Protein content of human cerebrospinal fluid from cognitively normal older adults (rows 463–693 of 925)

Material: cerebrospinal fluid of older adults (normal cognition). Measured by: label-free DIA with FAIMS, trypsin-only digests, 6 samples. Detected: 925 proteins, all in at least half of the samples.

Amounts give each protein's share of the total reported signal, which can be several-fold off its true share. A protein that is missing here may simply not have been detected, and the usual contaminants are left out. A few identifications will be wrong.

463. IGLV3-27 (Immunoglobulin lambda variable 3-27) [P01718]; 38 ppm
464. IL6ST (Interleukin-6 receptor subunit beta) [P40189]; 37 ppm
465. OMD (Osteomodulin) [Q99983]; 37 ppm
466. LAMA2 (Laminin subunit alpha-2) [P24043]; 37 ppm
467. ADGRL3 (Adhesion G protein-coupled receptor L3) [Q9HAR2]; 37 ppm
468. WFDC1 (WAP four-disulfide core domain protein 1) [Q9HC57]; 36 ppm
469. JAM2 (Junctional adhesion molecule B) [P57087]; 36 ppm
470. COL28A1 (Collagen alpha-1(XXVIII) chain) [Q2UY09]; 36 ppm
471. LTF (Lactotransferrin) [P02788]; 36 ppm, detected in 5 of 6
472. CCT2 (T-complex protein 1 subunit beta) [P78371]; 35 ppm, detected in 3 of 6
473. SEMA4B (Semaphorin-4B) [Q9NPR2]; 35 ppm
474. C8G (Complement component C8 gamma chain) [P07360]; 35 ppm
475. ADAM23 (Disintegrin and metalloproteinase domain-containing protein 23) [O75077]; 34 ppm
476. GLG1 (Golgi apparatus protein 1) [Q92896]; 34 ppm, detected in 5 of 6
477. FGL2 (Fibroleukin) [Q14314]; 34 ppm
478. CBLN1 (Cerebellin-1) [P23435]; 34 ppm, detected in 5 of 6
479. GDI1 (Rab GDP dissociation inhibitor alpha) [P31150]; 33 ppm
480. CYP2C9 (Cytochrome P450 2C9) [P11712]; 33 ppm
481. CNTNAP2 (Contactin-associated protein-like 2) [Q9UHC6]; 33 ppm
482. FAIM2 (Protein lifeguard 2) [Q9BWQ8]; 33 ppm, detected in 5 of 6
483. TNFRSF12A (Tumor necrosis factor receptor superfamily member 12A) [Q9NP84]; 33 ppm
484. LAMC1 (Laminin subunit gamma-1) [P11047]; 33 ppm
485. NUTF2 (Nuclear transport factor 2) [P61970]; 32 ppm
486. C16orf89 (UPF0764 protein C16orf89) [Q6UX73]; 32 ppm
487. BTD (Biotinidase) [P43251]; 32 ppm
488. CALB1 (Calbindin) [P05937]; 32 ppm
489. FZD2 (Frizzled-2) [Q14332]; 32 ppm
490. SERPINA7 (Thyroxine-binding globulin) [P05543]; 32 ppm
491. UBE2V2 (Ubiquitin-conjugating enzyme E2 variant 2) [Q15819]; 32 ppm, detected in 5 of 6
492. PAPLN (Papilin) [O95428]; 32 ppm
493. FABP3 (Fatty acid-binding protein, heart) [P05413]; 32 ppm
494. CNTN3 (Contactin-3) [Q9P232]; 31 ppm
495. KLK11 (Kallikrein-11) [Q9UBX7]; 31 ppm
496. PRSS8 (Prostasin) [Q16651]; 31 ppm, detected in 5 of 6
497. GNS (N-acetylglucosamine-6-sulfatase) [P15586]; 31 ppm
498. PODXL2 (Podocalyxin-like protein 2) [Q9NZ53]; 31 ppm
499. NTRK2 (BDNF/NT-3 growth factors receptor) [Q16620]; 31 ppm
500. SIGLEC14 (Sialic acid-binding Ig-like lectin 14) [Q08ET2]; 30 ppm, detected in 5 of 6
501. TAGLN (Transgelin) [Q01995]; 30 ppm
502. IGKV1-5 (Immunoglobulin kappa variable 1-5) [P01602]; 30 ppm
503. HGFAC (Hepatocyte growth factor activator serine protease) [Q04756]; 30 ppm
504. CYCS (Cytochrome c) [P99999]; 30 ppm
505. FRZB (Secreted frizzled-related protein 3) [Q92765]; 30 ppm
506. EDN3 (Endothelin-3) [P14138]; 30 ppm, detected in 5 of 6
507. BASP1 (Brain acid soluble protein 1) [P80723]; 29 ppm
508. PARK7 (Parkinson disease protein 7) [Q99497]; 29 ppm
509. CFP (Properdin) [P27918]; 29 ppm
510. MYDGF (Myeloid-derived growth factor) [Q969H8]; 29 ppm
511. PLD3 (5'-3' exonuclease PLD3) [Q8IV08]; 29 ppm
512. YWHAG (14-3-3 protein gamma) [P61981]; 29 ppm
513. NRP1 (Neuropilin-1) [O14786]; 29 ppm
514. HSP90B1 (Endoplasmin) [P14625]; 28 ppm
515. ADGRB1 (Adhesion G protein-coupled receptor B1) [O14514]; 28 ppm
516. UBB (Polyubiquitin-B) [P0CG47]; 28 ppm
517. UNC5C (Netrin receptor UNC5C) [O95185]; 28 ppm
518. IGLV2-18 (Immunoglobulin lambda variable 2-18) [A0A075B6J9]; 28 ppm
519. PCMT1 (Protein-L-isoaspartate(D-aspartate) O-methyltransferase) [P22061]; 28 ppm
520. PLD4 (5'-3' exonuclease PLD4) [Q96BZ4]; 28 ppm
521. IGLV2-11 (Immunoglobulin lambda variable 2-11) [P01706]; 27 ppm
522. HLA-C (HLA class I histocompatibility antigen, C alpha chain) [P10321]; 27 ppm
523. OXT (Oxytocin-neurophysin 1) [P01178]; 27 ppm
524. COL3A1 (Collagen alpha-1(III) chain) [P02461]; 27 ppm
525. CBLN4 (Cerebellin-4) [Q9NTU7]; 27 ppm
526. SELENOP (Selenoprotein P) [P49908]; 27 ppm
527. IGLV1-51 (Immunoglobulin lambda variable 1-51) [P01701]; 27 ppm
528. C1QTNF4 (Complement C1q tumor necrosis factor-related protein 4) [Q9BXJ3]; 27 ppm
529. C1QA (Complement C1q subcomponent subunit A) [P02745]; 27 ppm
530. IGLV5-45 (Immunoglobulin lambda variable 5-45) [A0A087WSX0]; 27 ppm
531. QDPR (Dihydropteridine reductase) [P09417]; 26 ppm
532. MEGF9 (Multiple epidermal growth factor-like domains protein 9) [Q9H1U4]; 26 ppm
533. OLFM2 (Noelin-2) [O95897]; 26 ppm
534. AEBP1 (Adipocyte enhancer-binding protein 1) [Q8IUX7]; 26 ppm
535. IGHV3-72 (Immunoglobulin heavy variable 3-72) [A0A0B4J1Y9]; 26 ppm
536. CLUL1 (Clusterin-like protein 1) [Q15846]; 26 ppm, detected in 4 of 6
537. PTPRG (Receptor-type tyrosine-protein phosphatase gamma) [P23470]; 26 ppm
538. HLA-H (Putative HLA class I histocompatibility antigen, alpha chain H) [P01893]; 26 ppm, detected in 3 of 6
539. HEG1 (Protein HEG homolog 1) [Q9ULI3]; 26 ppm, detected in 5 of 6
540. PRRT3 (Proline-rich transmembrane protein 3) [Q5FWE3]; 26 ppm, detected in 5 of 6
541. CRELD1 (Protein disulfide isomerase CRELD1) [Q96HD1]; 26 ppm
542. NDRG4 (Protein NDRG4) [Q9ULP0]; 26 ppm
543. MAN2A2 (Alpha-mannosidase 2x) [P49641]; 26 ppm, detected in 5 of 6
544. PTPRK (Receptor-type tyrosine-protein phosphatase kappa) [Q15262]; 26 ppm
545. EPHB6 (Ephrin type-B receptor 6) [O15197]; 26 ppm
546. CCK (Cholecystokinin) [P06307]; 25 ppm, detected in 5 of 6
547. CX3CL1 (Fractalkine) [P78423]; 25 ppm, detected in 5 of 6
548. CRISP3 (Cysteine-rich secretory protein 3) [P54108]; 25 ppm
549. F11 (Coagulation factor XI) [P03951]; 25 ppm
550. PCDHAC2 (Protocadherin alpha-C2) [Q9Y5I4]; 25 ppm
551. HS6ST3 (Heparan-sulfate 6-O-sulfotransferase 3) [Q8IZP7]; 25 ppm
552. PLXDC1 (Plexin domain-containing protein 1) [Q8IUK5]; 25 ppm
553. NPTX2 (Neuronal pentraxin-2) [P47972]; 25 ppm
554. IGHV3-38 (Probable non-functional immunoglobulin heavy variable 3-38) [A0A0C4DH36]; 25 ppm
555. GRIA4 (Glutamate receptor 4) [P48058]; 24 ppm
556. IGLC7 (Immunoglobulin lambda constant 7) [A0M8Q6]; 24 ppm
557. CDH18 (Cadherin-18) [Q13634]; 24 ppm
558. IGSF21 (Immunoglobulin superfamily member 21) [Q96ID5]; 24 ppm
559. ENO1 (Alpha-enolase) [P06733]; 24 ppm
560. B4GALT1 (Beta-1,4-galactosyltransferase 1) [P15291]; 24 ppm
561. COCH (Cochlin) [O43405]; 24 ppm
562. RNF13 (E3 ubiquitin-protein ligase RNF13) [O43567]; 24 ppm
563. TXNDC17 (Thioredoxin domain-containing protein 17) [Q9BRA2]; 24 ppm
564. THBS3 (Thrombospondin-3) [P49746]; 23 ppm
565. ZFPL1 (Zinc finger protein-like 1) [O95159]; 23 ppm
566. LINGO1 (Leucine-rich repeat and immunoglobulin-like domain-containing nogo receptor-interacting protein 1) [Q96FE5]; 23 ppm
567. PECAM1 (Platelet endothelial cell adhesion molecule) [P16284]; 23 ppm, detected in 5 of 6
568. PDIA3 (Protein disulfide-isomerase A3) [P30101]; 23 ppm
569. NSG1 (Neuronal vesicle trafficking-associated protein 1) [P42857]; 23 ppm, detected in 5 of 6
570. COTL1 (Coactosin-like protein) [Q14019]; 23 ppm
571. SNED1 (Sushi, nidogen and EGF-like domain-containing protein 1) [Q8TER0]; 23 ppm
572. ECM2 (Extracellular matrix protein 2) [O94769]; 23 ppm
573. QSOX2 (Sulfhydryl oxidase 2) [Q6ZRP7]; 23 ppm, detected in 5 of 6
574. MMRN1 (Multimerin-1) [Q13201]; 23 ppm, detected in 5 of 6
575. STMN1 (Stathmin) [P16949]; 22 ppm
576. ST6GAL2 (Beta-galactoside alpha-2,6-sialyltransferase 2) [Q96JF0]; 22 ppm, detected in 5 of 6
577. FABP5 (Fatty acid-binding protein 5) [Q01469]; 22 ppm
578. COLEC12 (Collectin-12) [Q5KU26]; 22 ppm
579. IGLV2-8 (Immunoglobulin lambda variable 2-8) [P01709]; 22 ppm
580. ENO2 (Gamma-enolase) [P09104]; 22 ppm
581. LAMP1 (Lysosome-associated membrane glycoprotein 1) [P11279]; 22 ppm
582. GMFB (Glia maturation factor beta) [P60983]; 22 ppm
583. PFN1 (Profilin-1) [P07737]; 22 ppm
584. KIAA0319L (Dyslexia-associated protein KIAA0319-like protein) [Q8IZA0]; 22 ppm
585. MIA (Melanoma-derived growth regulatory protein) [Q16674]; 22 ppm
586. XYLT1 (Xylosyltransferase 1) [Q86Y38]; 22 ppm
587. PGRMC1 (Membrane-associated progesterone receptor component 1) [O00264]; 22 ppm
588. SIAE (Sialate O-acetylesterase) [Q9HAT2]; 21 ppm
589. ABI3BP (Target of Nesh-SH3) [Q7Z7G0]; 21 ppm
590. FRRS1L (DOMON domain-containing protein FRRS1L) [Q9P0K9]; 21 ppm
591. SERPINA4 (Kallistatin) [P29622]; 21 ppm
592. LTBP1 (Latent-transforming growth factor beta-binding protein 1) [Q14766]; 21 ppm
593. IGHV3-64 (Immunoglobulin heavy variable 3-64) [A0A075B6Q5]; 21 ppm
594. CDH4 (Cadherin-4) [P55283]; 21 ppm
595. FOLR2 (Folate receptor beta) [P14207]; 21 ppm
596. BTN2A1 (Butyrophilin subfamily 2 member A1) [Q7KYR7]; 21 ppm
597. FAM20C (Extracellular serine/threonine protein kinase FAM20C) [Q8IXL6]; 21 ppm
598. LILRB4 (Leukocyte immunoglobulin-like receptor subfamily B member 4) [Q8NHJ6]; 21 ppm
599. PDGFRB (Platelet-derived growth factor receptor beta) [P09619]; 20 ppm, detected in 5 of 6
600. THBS2 (Thrombospondin-2) [P35442]; 20 ppm
601. MFGE8 (Lactadherin) [Q08431]; 20 ppm
602. HPR (Haptoglobin-related protein) [P00739]; 20 ppm, detected in 5 of 6
603. CDH11 (Cadherin-11) [P55287]; 20 ppm, detected in 5 of 6
604. MSN (Moesin) [P26038]; 20 ppm
605. SLIT3 (Slit homolog 3 protein) [O75094]; 20 ppm, detected in 4 of 6
606. SEMA6D (Semaphorin-6D) [Q8NFY4]; 19 ppm
607. POMGNT1 (Protein O-linked-mannose beta-1,2-N-acetylglucosaminyltransferase 1) [Q8WZA1]; 19 ppm
608. HAPLN2 (Hyaluronan and proteoglycan link protein 2) [Q9GZV7]; 19 ppm
609. GASK1B (Golgi-associated kinase 1B) [Q6UWH4]; 19 ppm
610. CACNA2D3 (Voltage-dependent calcium channel subunit alpha-2/delta-3) [Q8IZS8]; 19 ppm
611. CTSS (Cathepsin S) [P25774]; 19 ppm
612. HSPE1 (10 kDa heat shock protein, mitochondrial) [P61604]; 19 ppm, detected in 5 of 6
613. CNTN6 (Contactin-6) [Q9UQ52]; 19 ppm
614. FBLN7 (Fibulin-7) [Q53RD9]; 19 ppm
615. H2BC5 (Histone H2B type 1-D) [P58876]; 19 ppm, detected in 3 of 6
616. SPRN (Shadow of prion protein) [Q5BIV9]; 19 ppm
617. PCDH9 (Protocadherin-9) [Q9HC56]; 19 ppm
618. CGREF1 (Cell growth regulator with EF hand domain protein 1) [Q99674]; 19 ppm
619. MMRN2 (Multimerin-2) [Q9H8L6]; 19 ppm
620. ART3 (Ecto-ADP-ribosyltransferase 3) [Q13508]; 19 ppm
621. COMP (Cartilage oligomeric matrix protein) [P49747]; 19 ppm
622. SHISA6 (Protein shisa-6) [Q6ZSJ9]; 18 ppm, detected in 5 of 6
623. LDHB (L-lactate dehydrogenase B chain) [P07195]; 18 ppm
624. DNAJC3 (DnaJ homolog subfamily C member 3) [Q13217]; 18 ppm
625. F13B (Coagulation factor XIII B chain) [P05160]; 18 ppm
626. MAG (Myelin-associated glycoprotein) [P20916]; 18 ppm, detected in 5 of 6
627. DPYSL2 (Dihydropyrimidinase-related protein 2) [Q16555]; 18 ppm, detected in 5 of 6
628. GDF11 (Growth/differentiation factor 11) [O95390]; 18 ppm
629. LAMB2 (Laminin subunit beta-2) [P55268]; 18 ppm
630. TAFA2 (Chemokine-like protein TAFA-2) [Q8N3H0]; 17 ppm
631. GSS (Glutathione synthetase) [P48637]; 17 ppm, detected in 4 of 6
632. CAMK2D (Calcium/calmodulin-dependent protein kinase type II subunit delta) [Q13557]; 17 ppm
633. PCSK2 (Neuroendocrine convertase 2) [P16519]; 17 ppm
634. TMEM132A (Transmembrane protein 132A) [Q24JP5]; 17 ppm
635. UNC5D (Netrin receptor UNC5D) [Q6UXZ4]; 17 ppm, detected in 4 of 6
636. GFRA3 (GDNF family receptor alpha-3) [O60609]; 17 ppm, detected in 5 of 6
637. APCS (Serum amyloid P-component) [P02743]; 17 ppm
638. RTBDN (Retbindin) [Q9BSG5]; 17 ppm, detected in 5 of 6
639. SORT1 (Sortilin) [Q99523]; 17 ppm
640. CDH5 (Cadherin-5) [P33151]; 17 ppm
641. PCDHGC5 (Protocadherin gamma-C5) [Q9Y5F6]; 17 ppm
642. TMEM132C (Transmembrane protein 132C) [Q8N3T6]; 17 ppm
643. UBE2V1 (Ubiquitin-conjugating enzyme E2 variant 1) [Q13404]; 17 ppm, detected in 5 of 6
644. LMAN1 (Protein ERGIC-53) [P49257]; 16 ppm
645. HYOU1 (Hypoxia up-regulated protein 1) [Q9Y4L1]; 16 ppm
646. SEMA3G (Semaphorin-3G) [Q9NS98]; 16 ppm
647. HLA-A (HLA class I histocompatibility antigen, A alpha chain) [P04439]; 16 ppm, detected in 5 of 6
648. SLC3A2 (Amino acid transporter heavy chain SLC3A2) [P08195]; 16 ppm
649. S100A4 (Protein S100-A4) [P26447]; 16 ppm, detected in 5 of 6
650. IGHV3-64D (Immunoglobulin heavy variable 3-64D) [A0A0J9YX35]; 16 ppm, detected in 4 of 6
651. CA4 (Carbonic anhydrase 4) [P22748]; 16 ppm, detected in 5 of 6
652. VWF (von Willebrand factor) [P04275]; 16 ppm
653. SNCB (Beta-synuclein) [Q16143]; 16 ppm
654. CANT1 (Soluble calcium-activated nucleotidase 1) [Q8WVQ1]; 16 ppm, detected in 5 of 6
655. IGLL1 (Immunoglobulin lambda-like polypeptide 1) [P15814]; 16 ppm, detected in 5 of 6
656. GDA (Guanine deaminase) [Q9Y2T3]; 16 ppm
657. IL18BP (Interleukin-18-binding protein) [O95998]; 16 ppm
658. CTHRC1 (Collagen triple helix repeat-containing protein 1) [Q96CG8]; 16 ppm
659. KIAA0319 (Dyslexia-associated protein KIAA0319) [Q5VV43]; 16 ppm, detected in 5 of 6
660. H2AC11 (Histone H2A type 1) [P0C0S8]; 16 ppm, detected in 5 of 6
661. CACHD1 (VWFA and cache domain-containing protein 1) [Q5VU97]; 16 ppm, detected in 5 of 6
662. IGFALS (Insulin-like growth factor-binding protein complex acid labile subunit) [P35858]; 16 ppm
663. MT3 (Metallothionein-3) [P25713]; 16 ppm
664. VSIG4 (V-set and immunoglobulin domain-containing protein 4) [Q9Y279]; 16 ppm
665. SLC39A10 (Zinc transporter ZIP10) [Q9ULF5]; 15 ppm, detected in 5 of 6
666. FKBP1A (Peptidyl-prolyl cis-trans isomerase FKBP1A) [P62942]; 15 ppm
667. OSCAR (Osteoclast-associated immunoglobulin-like receptor) [Q8IYS5]; 15 ppm
668. PRELP (Prolargin) [P51888]; 15 ppm, detected in 5 of 6
669. FSTL3 (Follistatin-related protein 3) [O95633]; 15 ppm
670. LAMA5 (Laminin subunit alpha-5) [O15230]; 15 ppm, detected in 5 of 6
671. MENT (Protein MENT) [Q9BUN1]; 15 ppm, detected in 5 of 6
672. GALNT7 (N-acetylgalactosaminyltransferase 7) [Q86SF2]; 15 ppm
673. GPLD1 (Phosphatidylinositol-glycan-specific phospholipase D) [P80108]; 15 ppm
674. TXN (Thioredoxin) [P10599]; 15 ppm
675. GPC4 (Glypican-4) [O75487]; 15 ppm, detected in 5 of 6
676. TPM1 (Tropomyosin alpha-1 chain) [P09493]; 15 ppm
677. PROC (Vitamin K-dependent protein C) [P04070]; 15 ppm
678. RNF149 (E3 ubiquitin-protein ligase RNF149) [Q8NC42]; 15 ppm, detected in 4 of 6
679. UCHL1 (Ubiquitin carboxyl-terminal hydrolase isozyme L1) [P09936]; 14 ppm
680. MXRA8 (Matrix remodeling-associated protein 8) [Q9BRK3]; 14 ppm
681. EPHA5 (Ephrin type-A receptor 5) [P54756]; 14 ppm, detected in 5 of 6
682. CHRDL1 (Chordin-like protein 1) [Q9BU40]; 14 ppm
683. IGHV2-5 (Immunoglobulin heavy variable 2-5) [P01817]; 14 ppm
684. GGH (Gamma-glutamyl hydrolase) [Q92820]; 14 ppm
685. GPR37L1 (G-protein coupled receptor 37-like 1) [O60883]; 14 ppm, detected in 5 of 6
686. IGKV1-39 (Immunoglobulin kappa variable 1-39) [P01597]; 14 ppm, detected in 5 of 6
687. HEXB (Beta-hexosaminidase subunit beta) [P07686]; 14 ppm
688. FOLR1 (Folate receptor alpha) [P15328]; 14 ppm, detected in 5 of 6
689. FCGR2A (Low affinity immunoglobulin gamma Fc region receptor II-a) [P12318]; 14 ppm, detected in 4 of 6
690. FTH1 (Ferritin heavy chain) [P02794]; 14 ppm
691. ICAM2 (Intercellular adhesion molecule 2) [P13598]; 14 ppm, detected in 3 of 6
692. TRH (Pro-thyrotropin-releasing hormone) [P20396]; 14 ppm, detected in 5 of 6
693. GJA1 (Gap junction alpha-1 protein) [P17302]; 14 ppm, detected in 4 of 6